## Protein content of extracellular vesicles from a mouse embryonic epicardial-derived cell line cultured at normal oxygen [1-171 of 343]

The epicardium is the epithelial layer covering the heart. During development it signals to the underlying heart tissue, and it responds again after cardiac injury in adults. Here a continuous cell line derived from mouse embryonic epicardium was grown at 21% oxygen in medium whose bovine serum had been depleted of vesicles by ultracentrifugation. Extracellular vesicles were then collected from the conditioned medium by differential ultracentrifugation and profiled with isobaric tandem mass tags.

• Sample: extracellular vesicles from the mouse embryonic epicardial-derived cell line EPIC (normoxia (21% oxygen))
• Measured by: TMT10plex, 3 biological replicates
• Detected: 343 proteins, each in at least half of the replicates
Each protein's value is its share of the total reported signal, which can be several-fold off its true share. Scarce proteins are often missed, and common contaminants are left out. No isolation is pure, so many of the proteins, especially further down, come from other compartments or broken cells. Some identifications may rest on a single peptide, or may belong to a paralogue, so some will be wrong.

1. Fn1 (Fibronectin) | 8.3%, usual location: secreted and extracellular space
2. Mfge8 (Lactadherin) | 4.4%, usual location: membrane and secreted
3. Hspa8 (Heat shock cognate 71 kDa protein) | 4%, usual location: cytoplasm and melanosome
4. Pdcd6ip (Programmed cell death 6-interacting protein) | 3.9%, usual location: cytoplasm and cytosol
5. Eef1a1 (Elongation factor 1-alpha 1) | 3.3%, usual location: cytoplasm and nucleus
6. Actb (Actin, cytoplasmic 1) | 3.1%, usual location: cytoplasm and cytoskeleton
7. H4c1 (Histone H4) | 3.1%, usual location: nucleus and chromosome
8. H2bc3 (Histone H2B type 1-B) | 3%, usual location: nucleus and chromosome
9. Cltc (Clathrin heavy chain 1) | 2.9%, usual location: cytoplasmic vesicle membrane and membrane
10. Uba52 (Ubiquitin-ribosomal protein eL40 fusion protein) | 2.6%, usual location: cytoplasm and nucleus
11. H3c2 (Histone H3.2) | 2.4%, usual location: nucleus and chromosome
12. Pabpc1 (Polyadenylate-binding protein 1) | 2.2%, usual location: cytoplasm and stress granule
13. Ppia (Peptidyl-prolyl cis-trans isomerase A) | 2.2%, usual location: cytoplasm and secreted
14. Msn (Moesin) | 1.6%, usual location: cell membrane and cytoplasm
15. Anxa5 (Annexin A5) | 1.5%
16. Eno1 (Alpha-enolase) | 1.4%, usual location: cytoplasm and cell membrane
17. Tuba1a (Tubulin alpha-1A chain) | 1.2%, usual location: cytoplasm and cytoskeleton
18. Fv4 (Retrovirus-related Env polyprotein from Fv-4 locus) | 1.1%
19. Lgals1 (Galectin-1) | 1%, usual location: secreted and extracellular space
20. Myh9 (Myosin-9) | 1%, usual location: cytoplasm and cytoskeleton
21. Anxa2 (Annexin A2) | 0.96%, usual location: secreted and extracellular space
22. Pacsin2 (Protein kinase C and casein kinase substrate in neurons protein 2) | 0.95%, usual location: cytoplasm and cytoskeleton
23. Ywhaz (14-3-3 protein zeta/delta) | 0.93%, usual location: cytoplasm and melanosome
24. Vim (Vimentin) | 0.9%, usual location: cytoplasm and cytoskeleton
25. Rap1b (Ras-related protein Rap-1b) | 0.89%, usual location: cell membrane and cytoplasm
26. Hsp90ab1 (Heat shock protein HSP 90-beta) | 0.85%, usual location: cytoplasm and melanosome
27. Ptgfrn (Prostaglandin F2 receptor negative regulator) | 0.85%, usual location: endoplasmic reticulum and Golgi
28. Atp1a1 (Sodium/potassium-transporting ATPase subunit alpha-1) | 0.84%, usual location: cell membrane and basolateral cell membrane
29. Cfl1 (Cofilin-1) | 0.66%, usual location: nucleus and cytoplasm
30. Pkm (Pyruvate kinase PKM) | 0.65%, usual location: cytoplasm and nucleus
31. H2ac20 (Histone H2A type 2-C) | 0.65%, usual location: nucleus and chromosome
32. Aldoa (Fructose-bisphosphate aldolase A) | 0.63%, usual location: cytoplasm and myofibril
33. Tsg101 (Tumor susceptibility gene 101 protein) | 0.61%, usual location: cytoplasm and early endosome membrane
34. Cd9 (CD9 antigen) | 0.58%, usual location: cell membrane and membrane
35. S100a4 (Protein S100-A4) | 0.57%, usual location: secreted and nucleus
36. Col1a1 (Collagen alpha-1(I) chain) | 0.54%, usual location: secreted and extracellular space
37. Itgb1 (Integrin beta-1) | 0.52%, usual location: cell membrane and cell projection
38. Pcbp2 (Poly(rC)-binding protein 2) | 0.51%, usual location: nucleus and cytoplasm
39. Clta (Clathrin light chain A) | 0.51%, usual location: cytoplasmic vesicle membrane and membrane
40. Cd63 (CD63 antigen) | 0.49%, usual location: cell membrane and lysosome
41. Sh3gl1 (Endophilin-A2) | 0.46%, usual location: cytoplasm and early endosome membrane
42. Chmp4b (Charged multivesicular body protein 4b) | 0.46%, usual location: cytoplasm and cytosol
43. Rab1a (Ras-related protein Rab-1A) | 0.43%, usual location: Golgi and endoplasmic reticulum
44. S100a6 (Protein S100-A6) | 0.42%, usual location: nucleus and cytoplasm
45. Pgk1 (Phosphoglycerate kinase 1) | 0.4%, usual location: cytoplasm and cytosol
46. Hspg2 (Basement membrane-specific heparan sulfate proteoglycan core protein) | 0.39%, usual location: secreted and extracellular space
47. Calm2 (Calmodulin-2) | 0.37%, usual location: cytoplasm and cytoskeleton
48. H1-3 (Histone H1.3) | 0.36%, usual location: nucleus and chromosome
49. Ldha (L-lactate dehydrogenase A chain) | 0.36%, usual location: cytoplasm
50. Eef2 (Elongation factor 2) | 0.35%, usual location: cytoplasm and nucleus
51. Gapdh (Glyceraldehyde-3-phosphate dehydrogenase) | 0.34%, usual location: cytoplasm and cytosol
52. Anxa1 (Annexin A1) | 0.34%, usual location: nucleus and cytoplasm
53. Prdx1 (Peroxiredoxin-1) | 0.33%, usual location: cytoplasm
54. Atp1b1 (Sodium/potassium-transporting ATPase subunit beta-1) | 0.33%, usual location: cell membrane and apical cell membrane
55. Thbs1 (Thrombospondin-1) | 0.32%, usual location: secreted and cell surface
56. Tubb5 (Tubulin beta-5 chain) | 0.32%, usual location: cytoplasm and cytoskeleton
57. Tmx2 (Thioredoxin-related transmembrane protein 2) | 0.32%, usual location: endoplasmic reticulum and mitochondrion
58. Slc25a4 (ADP/ATP translocase 1) | 0.31%, usual location: mitochondrion and membrane
59. Tmod2 (Tropomodulin-2) | 0.31%, usual location: cytoplasm and cytoskeleton
60. Anxa6 (Annexin A6) | 0.31%, usual location: cytoplasm and melanosome
61. Marcks (Myristoylated alanine-rich C-kinase substrate) | 0.31%, usual location: cell membrane and cytoplasm
62. Nme2 (Nucleoside diphosphate kinase B) | 0.3%, usual location: cytoplasm and cell projection
63. Flna (Filamin-A) | 0.3%, usual location: cytoplasm and cell cortex
64. Mov10 (Putative helicase MOV-10) | 0.28%, usual location: cytoplasm and p-body
65. Cd82 (CD82 antigen) | 0.27%, usual location: cell membrane and cytoplasmic vesicle
66. Rhoa (Transforming protein RhoA) | 0.27%, usual location: cell membrane and cytoplasm
67. Rac1 (Ras-related C3 botulinum toxin substrate 1) | 0.26%, usual location: cell membrane and melanosome
68. Tln1 (Talin-1) | 0.26%, usual location: cell projection and ruffle membrane
69. Gnas (Guanine nucleotide-binding protein G(s) subunit alpha isoforms short) | 0.25%, usual location: cell membrane
70. Gnb1 (Guanine nucleotide-binding protein G(I)/G(S)/G(T) subunit beta-1) | 0.25%
71. Ehd2 (EH domain-containing protein 2) | 0.25%, usual location: cell membrane and membrane
72. Cd81 (CD81 antigen) | 0.25%, usual location: cell membrane and basolateral cell membrane
73. Itga3 (Integrin alpha-3) | 0.24%, usual location: cell membrane and cell projection
74. Ttyh2 (Protein tweety homolog 2) | 0.24%, usual location: cell membrane
75. Gstm1 (Glutathione S-transferase Mu 1) | 0.24%, usual location: cytoplasm
76. Snx9 (Sorting nexin-9) | 0.23%, usual location: cytoplasmic vesicle membrane and cell membrane
77. Tuba4a (Tubulin alpha-4A chain) | 0.22%, usual location: cytoplasm and cytoskeleton
78. Capn2 (Calpain-2 catalytic subunit) | 0.22%, usual location: cytoplasm and cell membrane
79. Mug1 (Murinoglobulin-1) | 0.21%, usual location: secreted
80. Rab7a (Ras-related protein Rab-7a) | 0.2%, usual location: cytoplasmic vesicle and phagosome membrane
81. Ywhaq (14-3-3 protein theta) | 0.2%, usual location: cytoplasm
82. Gpc4 (Glypican-4) | 0.19%, usual location: cell membrane and secreted
83. Ywhae (14-3-3 protein epsilon) | 0.19%, usual location: nucleus and cytoplasm
84. Myo1c (Unconventional myosin-Ic) | 0.18%, usual location: cytoplasm and nucleus
85. Hsp90aa1 (Heat shock protein HSP 90-alpha) | 0.18%, usual location: nucleus and cytoplasm
86. Eif4a1 (Eukaryotic initiation factor 4A-I) | 0.18%, usual location: cytoplasm and perinuclear region
87. Clic1 (Chloride intracellular channel protein 1) | 0.18%, usual location: nucleus and cytoplasm
88. Ephx1 (Epoxide hydrolase 1) | 0.18%, usual location: microsome membrane and endoplasmic reticulum
89. Slc3a2 (Amino acid transporter heavy chain SLC3A2) | 0.18%, usual location: apical cell membrane and cell membrane
90. P4hb (Protein disulfide-isomerase) | 0.16%, usual location: endoplasmic reticulum and melanosome
91. Vdac1 (Non-selective voltage-gated ion channel VDAC1) | 0.16%, usual location: mitochondrion and cell membrane
92. Uqcc1 (Ubiquinol-cytochrome c reductase complex assembly factor 1) | 0.15%, usual location: mitochondrion and cytoplasmic vesicle
93. Cd2ap (CD2-associated protein) | 0.15%, usual location: cytoplasm and cytoskeleton
94. Pfn1 (Profilin-1) | 0.15%, usual location: cytoplasm and cytoskeleton
95. Gsn (Gelsolin) | 0.15%, usual location: cytoplasm and cytoskeleton
96. Mvb12a (Multivesicular body subunit 12A) | 0.15%, usual location: cytoplasm and cytoskeleton
97. Vcam1 (Vascular cell adhesion protein 1) | 0.15%, usual location: cell membrane and secreted
98. Col6a1 (Collagen alpha-1(VI) chain) | 0.15%, usual location: secreted and extracellular space
99. Igsf8 (Immunoglobulin superfamily member 8) | 0.14%, usual location: cell membrane
100. Plscr3 (Phospholipid scramblase 3) | 0.14%, usual location: mitochondrion and nucleus
101. Itgb3 (Integrin beta-3) | 0.14%, usual location: cell membrane and cell projection
102. Vps37b (Vacuolar protein sorting-associated protein 37B) | 0.14%, usual location: late endosome membrane
103. Anxa4 (Annexin A4) | 0.13%, usual location: zymogen granule membrane
104. Tspan4 (Tetraspanin-4) | 0.13%, usual location: membrane
105. Col6a2 (Collagen alpha-2(VI) chain) | 0.13%, usual location: secreted and extracellular space
106. Tpi1 (Triosephosphate isomerase) | 0.13%, usual location: cytoplasm
107. Hspd1 (60 kDa heat shock protein, mitochondrial) | 0.13%, usual location: mitochondrion
108. Slc25a3 (Solute carrier family 25 member 3) | 0.13%, usual location: mitochondrion
109. Lamp2 (Lysosome-associated membrane glycoprotein 2) | 0.12%, usual location: lysosome and endosome membrane
110. Myl6 (Myosin light polypeptide 6) | 0.12%
111. Lyn (Tyrosine-protein kinase Lyn) | 0.12%, usual location: cell membrane and nucleus
112. Wdr1 (WD repeat-containing protein 1) | 0.12%, usual location: cytoplasm and cytoskeleton
113. Actn4 (Alpha-actinin-4) | 0.12%, usual location: nucleus and cytoplasm
114. Slc2a1 (Solute carrier family 2, facilitated glucose transporter member 1) | 0.11%, usual location: cell membrane and photoreceptor inner segment
115. Brox (BRO1 domain-containing protein BROX) | 0.11%, usual location: nucleus
116. Gnai2 (Guanine nucleotide-binding protein G(i) subunit alpha-2) | 0.11%, usual location: cytoplasm and cytoskeleton
117. Htra1 (Serine protease HTRA1) | 0.11%, usual location: cell membrane and secreted
118. Arf3 (ADP-ribosylation factor 3) | 0.11%, usual location: Golgi and cytoplasm
119. Calr (Calreticulin) | 0.1%, usual location: endoplasmic reticulum and cytoplasm
120. Tpm2 (Tropomyosin beta chain) | 0.1%, usual location: cytoplasm and cytoskeleton
121. Hspe1 (10 kDa heat shock protein, mitochondrial) | 0.1%, usual location: mitochondrion
122. St13 (Hsc70-interacting protein) | 0.1%, usual location: cytoplasm
123. Vnn1 (Pantetheinase) | 0.095%, usual location: cell membrane
124. Bsg (Basigin) | 0.094%, usual location: cell membrane and photoreceptor inner segment
125. Hsp90b1 (Endoplasmin) | 0.094%, usual location: endoplasmic reticulum and sarcoplasmic reticulum lumen
126. Mif (Macrophage migration inhibitory factor) | 0.092%, usual location: secreted and cytoplasm
127. S100a11 (Protein S100-A11) | 0.09%, usual location: cytoplasm and nucleus
128. Vdac2 (Non-selective voltage-gated ion channel VDAC2) | 0.09%, usual location: mitochondrion and membrane
129. Brd9 (Bromodomain-containing protein 9) | 0.089%, usual location: nucleus
130. Hspa5 (Endoplasmic reticulum chaperone BiP) | 0.088%, usual location: endoplasmic reticulum and melanosome
131. Anxa3 (Annexin A3) | 0.088%
132. Plxnb2 (Plexin-B2) | 0.086%, usual location: cell membrane
133. Pol (Retrovirus-related Pol polyprotein) | 0.085%
134. Mvp (Major vault protein) | 0.085%, usual location: cytoplasm and nucleus
135. Ehd1 (EH domain-containing protein 1) | 0.085%, usual location: recycling endosome membrane and early endosome membrane
136. Slc29a1 (Equilibrative nucleoside transporter 1) | 0.085%, usual location: basolateral cell membrane and apical cell membrane
137. Vat1 (Synaptic vesicle membrane protein VAT-1 homolog) | 0.083%, usual location: cytoplasm and mitochondrion
138. Myadm (Myeloid-associated differentiation marker) | 0.079%, usual location: membrane
139. Cdc42 (Cell division control protein 42 homolog) | 0.079%, usual location: cell membrane and midbody
140. Srp9 (Signal recognition particle 9 kDa protein) | 0.075%, usual location: cytoplasm
141. Serpinf1 (Pigment epithelium-derived factor) | 0.074%, usual location: secreted and melanosome
142. Ist1 (IST1 homolog) | 0.074%, usual location: cytoplasmic vesicle and cytoplasm
143. Mdh2 (Malate dehydrogenase, mitochondrial) | 0.073%, usual location: mitochondrion
144. S100a10 (Protein S100-A10) | 0.072%
145. Rdx (Radixin) | 0.072%, usual location: cell membrane and cytoplasm
146. Jup (Junction plakoglobin) | 0.071%, usual location: cell junction and adherens junction
147. Vps28 (Vacuolar protein sorting-associated protein 28 homolog) | 0.07%, usual location: cell membrane and late endosome membrane
148. Lum (Lumican) | 0.07%, usual location: secreted and extracellular space
149. Iqgap1 (Ras GTPase-activating-like protein IQGAP1) | 0.07%, usual location: cell membrane and nucleus
150. Cntln (Centlein) | 0.07%, usual location: cytoplasm and cytoskeleton
151. Tagln2 (Transgelin-2) | 0.067%
152. Rps9 (Small ribosomal subunit protein uS4) | 0.066%, usual location: cytoplasm and nucleus
153. Prdx6 (Peroxiredoxin-6) | 0.064%, usual location: cytoplasm and lysosome
154. Pcbp1 (Poly(rC)-binding protein 1) | 0.064%, usual location: nucleus and cytoplasm
155. Serpinh1 (Serpin H1) | 0.064%, usual location: endoplasmic reticulum
156. Gng5 (Guanine nucleotide-binding protein G(I)/G(S)/G(O) subunit gamma-5) | 0.063%, usual location: cell membrane
157. Dip2b (Disco-interacting protein 2 homolog B) | 0.063%, usual location: cell projection and dendrite
158. Fscn1 (Fascin) | 0.062%, usual location: cytoplasm and cytosol
159. Lgals3 (Galectin-3) | 0.061%, usual location: cytoplasm and nucleus
160. Srp14 (Signal recognition particle 14 kDa protein) | 0.061%, usual location: cytoplasm
161. Itga2b (Integrin alpha-IIb) | 0.06%, usual location: membrane
162. Slc7a1 (High affinity cationic amino acid transporter 1) | 0.059%, usual location: cell membrane
163. Capn5 (Calpain-5) | 0.058%
164. Tspan8 (Tetraspanin-8) | 0.057%, usual location: cell membrane
165. Ran (GTP-binding nuclear protein Ran) | 0.056%, usual location: nucleus and cytoplasm
166. Aldh1a1 (Aldehyde dehydrogenase 1A1) | 0.056%, usual location: cytoplasm and cytosol
167. Gpc1 (Glypican-1) | 0.054%, usual location: cell membrane and endosome
168. Vcl (Vinculin) | 0.054%, usual location: cell membrane and cell junction
169. Rps2 (Small ribosomal subunit protein uS5) | 0.054%, usual location: cytoplasm and nucleus
170. Cd44 (CD44 antigen) | 0.053%, usual location: cell membrane and cell projection
171. Aqp1 (Aquaporin-1) | 0.052%, usual location: cell membrane

Many of the listed proteins are classic small extracellular vesicle or exosome markers, including the ESCRT-associated proteins Alix (Pdcd6ip), Tsg101 and Chmp4b, the tetraspanins CD9 and CD63, Ptgfrn, lactadherin (Mfge8) and Hsc70 (Hspa8). Fibronectin ranks highest; some of it may come from the bovine serum in the culture medium, since serum proteins can co-pellet with vesicles even after depletion. Core histones are also prominent, which is common in ultracentrifuged vesicle preparations.